**CHLRE_15g638400v5 – UspA domain-containing protein in Chlamydomonas reinhardtii**

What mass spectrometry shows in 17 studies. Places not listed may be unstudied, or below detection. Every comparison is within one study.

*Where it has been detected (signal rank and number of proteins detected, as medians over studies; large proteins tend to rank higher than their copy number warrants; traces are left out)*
cultured cells | #990 of 2700 (16 studies, middle half 760 to 1300)

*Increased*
Chlamydomonas reinhardtii CC-4349 cells grown photoautotrophically | very low CO2 (24 h) vs high CO2, in CP12 deletion mutant | 1.6x (n=6)

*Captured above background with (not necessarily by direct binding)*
anti-HA pull-downs of plastid ribosomes (uL5c-HA) from Chlamydomonas reinhardtii CC-1690 cells vs anti-HA pull-downs from Chlamydomonas reinhardtii CC-1690 cells without HA-tagged protein | uL5c-HA pull-down vs untagged control, both after 180 min at 40 °C | 19x (n=3)